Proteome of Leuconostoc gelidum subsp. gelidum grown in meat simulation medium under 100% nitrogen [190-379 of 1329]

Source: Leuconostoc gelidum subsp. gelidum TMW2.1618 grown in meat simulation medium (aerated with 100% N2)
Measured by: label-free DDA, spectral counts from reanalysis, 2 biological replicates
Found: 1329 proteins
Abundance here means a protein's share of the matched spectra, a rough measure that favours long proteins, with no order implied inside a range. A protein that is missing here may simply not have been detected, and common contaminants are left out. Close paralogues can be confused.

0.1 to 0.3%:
asnS Asparagine--tRNA ligase
atpG ATP synthase gamma chain
budA Alpha-acetolactate decarboxylase
C122C_0303 Chaperone protein DnaJ
C122C_0465 Phosphate transport ATP-binding protein PstB (TC 3.A.1.7.1)
C122C_0542 Aminotransferase
C122C_0885 3-oxoacyl-[acyl-carrier protein] reductase
C122C_1006 YtxH domain-containing protein
C122C_1012 Peptidyl-prolyl cis-trans isomerase
C122C_1050 Similar to glutathione reductase
C122C_1255 SPFH domain-containing protein
C122C_1351 Ribonucleotide reductase of class III (Anaerobic), large subunit
C122C_1421 DNA topoisomerase III
C122C_1779 2,3-butanediol dehydrogenase
C122C_1909 non-specific serine/threonine protein kinase
C122C_1921 Nicotinamide-nucleotide adenylyltransferase
C122C_1924 Acetylornithine deacetylase/Succinyl-diaminopimelate desuccinylase and related deacylases
ccpA Catabolite control protein A
clpX ATP-dependent Clp protease ATP-binding subunit ClpX
cshB DEAD-box ATP-dependent RNA helicase CshB
cysS Cysteine--tRNA ligase
dnaA Chromosomal replication initiator protein DnaA
dnaG DNA primase
fhs Formate--tetrahydrofolate ligase
ftsA Cell division protein FtsA
gpmA 2,3-bisphosphoglycerate-dependent phosphoglycerate mutase
greA Transcription elongation factor GreA
hisS Histidine--tRNA ligase
KII88_00915 inorganic diphosphatase
KII88_00985 Sucrose-6-phosphate hydrolase
KII88_01910 ABC transporter substrate-binding protein/permease
KII88_02230 M3 family oligoendopeptidase
KII88_02295 Penicillin-binding protein 2
KII88_02315 Endolytic transglycosylase MltG
KII88_03205 Insulinase family protein
KII88_03830 DAK2 domain-containing protein
KII88_04085 DUF4097 family beta strand repeat protein
KII88_06195 FAD-dependent oxidoreductase
KII88_06985 Cytochrome ubiquinol oxidase subunit I
KII88_07120 HD domain-containing protein
KII88_07135 Aminopeptidase
KII88_07215 Alpha-ketoacid dehydrogenase subunit beta
KII88_08540 ATP-dependent Clp protease ATP-binding subunit
KII88_08875 Peptide ABC transporter substrate-binding protein
KIJ07_03330 ABC transporter ATP-binding protein
KIJ12_01170 Methionine ABC transporter ATP-binding protein
KIJ12_07595 ABC-F family ATP-binding cassette domain-containing protein
KIJ12_08425 D-3-phosphoglycerate dehydrogenase
murD UDP-N-acetylmuramoylalanine--D-glutamate ligase
murG UDP-N-acetylglucosamine--N-acetylmuramyl-(pentapeptide) pyrophosphoryl-undecaprenol N-acetylglucosamine transferase
mutS DNA mismatch repair protein MutS
nusA Transcription termination/antitermination protein NusA
nusG Transcription termination/antitermination protein NusG
pepF Oligopeptidase F
pepT Peptidase T
pheS Phenylalanine--tRNA ligase alpha subunit
pheT Phenylalanine--tRNA ligase beta subunit
phoU Phosphate-specific transport system accessory protein PhoU
plsX Phosphate acyltransferase
prfB Peptide chain release factor 2
proA Gamma-glutamyl phosphate reductase
purA Adenylosuccinate synthetase
purB Adenylosuccinate lyase
purR Pur operon repressor
rbsK Ribokinase
rexB ATP-dependent helicase/deoxyribonuclease subunit B
rlmB 23S rRNA (Guanosine(2251)-2'-O)-methyltransferase RlmB
rplM Large ribosomal subunit protein uL13
rplO Large ribosomal subunit protein uL15
rplU Large ribosomal subunit protein bL21
rpsH Small ribosomal subunit protein uS8
rpsJ Small ribosomal subunit protein uS10
rpsT Small ribosomal subunit protein bS20
serS Serine--tRNA ligase
tgt Queuine tRNA-ribosyltransferase
thyA Thymidylate synthase
topA DNA topoisomerase 1
xylA Xylose isomerase

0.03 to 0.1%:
addA ATP-dependent helicase/nuclease subunit A
atpF ATP synthase subunit b
C122C_0047 2-hydroxy-3-oxopropionate reductase
C122C_0193 Exopolyphosphatase
C122C_0214 Hemolysins and related proteins containing CBS domains
C122C_0258 ABC-type quaternary amine transporter
C122C_0268 PhnD/SsuA/transferrin family substrate-binding protein
C122C_0275 NADH-dependent flavin oxidoreductase
C122C_0436 Deoxyadenosine kinase / Deoxyguanosine kinase
C122C_0546 Class I SAM-dependent RNA methyltransferase
C122C_0610 PhoH-like protein
C122C_0891 acetyl-CoA carboxytransferase
C122C_1024 Lipoteichoic acid synthase LtaS Type IIb
C122C_1184 Class I SAM-dependent methyltransferase
C122C_1208 RNA-binding transcriptional accessory protein
C122C_1265 Branched-chain-amino-acid aminotransferase
C122C_1358 RNA methyltransferase, TrmA family
C122C_1359 Diacylglycerol kinase family lipid kinase
C122C_1401 Lipoprotein
C122C_1407 N-acetylglucosamine-6-phosphate deacetylase
C122C_1501 ATP-dependent RNA helicase YfmL
C122C_1505 Deoxyadenosine kinase / Deoxyguanosine kinase
C122C_1531 Uncharacterized ATPase (AAA family) associated with cysteine desulfurase
C122C_1571 Transcriptional regulatory protein WalR
C122C_1633 Endopeptidase
C122C_1635 ABC transporter ATP-binding protein
C122C_1713 Aldo/keto reductase
C122C_1715 ABC-type multidrug transport system, ATPase component
C122C_1796 Ribose-phosphate pyrophosphokinase
C122C_1812 Cell division protein FtsK
C122C_1973 Cof-type HAD-IIB family hydrolase
C122C_1995 Alkyl hydroperoxide reductase C
C122C_2002 2-oxoisovalerate dehydrogenase subunit alpha
C122C_2006 Arsenate reductase related protein, glutaredoxin family
ddl D-alanine--D-alanine ligase
dnaB Replicative DNA helicase
fmt Methionyl-tRNA formyltransferase
ftsY Signal recognition particle receptor FtsY
glf UDP-galactopyranose mutase
glmU Bifunctional protein GlmU
hflX GTPase HflX
hisC Histidinol-phosphate aminotransferase
infC Translation initiation factor IF-3
kdsA 3-deoxy-8-phosphooctulonate synthase
KII88_01235 LCP family protein
KII88_01245 Pseudouridine synthase
KII88_01255 GTP pyrophosphokinase family protein
KII88_01700 D-2-hydroxyacid dehydrogenase
KII88_01760 ABC transporter ATP-binding protein
KII88_01765 ABC transporter ATP-binding protein
KII88_01780 HD domain-containing protein
KII88_02680 ParB/RepB/Spo0J family partition protein
KII88_02685 Sporulation initiation inhibitor protein Soj
KII88_04100 Biotin/lipoyl-binding protein
KII88_06320 Aldose 1-epimerase family protein
KII88_06410 Histidine phosphatase family protein
KII88_06950 CamS family sex pheromone protein
KII88_07060 Aminopeptidase P family protein
KII88_07675 Pseudouridine synthase
KII88_07725 Dihydrofolate reductase
KII88_08400 Cyclic-di-AMP phosphodiesterase
KII88_08555 Glycoside hydrolase family 65 protein
KII88_08590 DUF1810 family protein
KII88_08925 Threonylcarbamoyl-AMP synthase
KII88_09035 Mannose-6-phosphate isomerase
KII88_09080 Aminopeptidase
KII88_09405 Chemotaxis protein
KIJ07_01280 Peptide ABC transporter substrate-binding protein
KIJ07_03275 Quaternary amine transport ATP-binding protein
KIJ07_03280 ABC transporter permease/substrate binding protein
KIJ07_04245 protein-N(pi)-phosphohistidine--sucrose phosphotransferase
KIJ07_04690 MFS transporter
KIJ07_06425 tRNA-dihydrouridine synthase
KIJ07_08160 Alpha-glucosidase
KIJ12_00400 Glycoside hydrolase family 65 protein
KIJ12_02245 DUF4479 and tRNA-binding domain-containing protein
KIJ12_05520 ABC-F family ATP-binding cassette domain-containing protein
KIJ12_06985 LCP family protein
KIJ12_07290 Cation-translocating P-type ATPase
KIJ12_07840 RNA-binding protein
KIJ12_08685 Bacterial archaeo-eukaryotic release factor family 6 domain-containing protein
KIJ12_08930 Bifunctional oligoribonuclease/PAP phosphatase NrnA
KIJ12_09195 6-phospho-beta-glucosidase
KIJ12_09595 PBP1A family penicillin-binding protein
lepA Elongation factor 4
menB 1,4-dihydroxy-2-naphthoyl-CoA synthase
mreC Cell shape-determining protein MreC
murA UDP-N-acetylglucosamine 1-carboxyvinyltransferase
murI Multifunctional fusion protein
murT Lipid II isoglutaminyl synthase (glutamine-hydrolyzing) subunit MurT
pepA Glutamyl aminopeptidase
prfA Peptide chain release factor 1
purD Phosphoribosylamine--glycine ligase
pyrH Uridylate kinase
raiA Ribosome hibernation promoting factor
recJ Single-stranded-DNA-specific exonuclease RecJ
rlmD 23S rRNA (Uracil(1939)-C(5))-methyltransferase RlmD
rnz Ribonuclease Z
rplA Large ribosomal subunit protein uL1
rplI Large ribosomal subunit protein bL9
rpmA Large ribosomal subunit protein bL27
rpsP Small ribosomal subunit protein bS16
rpsQ Small ribosomal subunit protein uS17
rpsR Small ribosomal subunit protein bS18
rqcH Rqc2 homolog RqcH
rsmH Ribosomal RNA small subunit methyltransferase H
treR Trehalose operon repressor
walK histidine kinase
whiA Probable cell division protein WhiA
xseA Exodeoxyribonuclease 7 large subunit
xth Exodeoxyribonuclease III
ychF Ribosome-binding ATPase YchF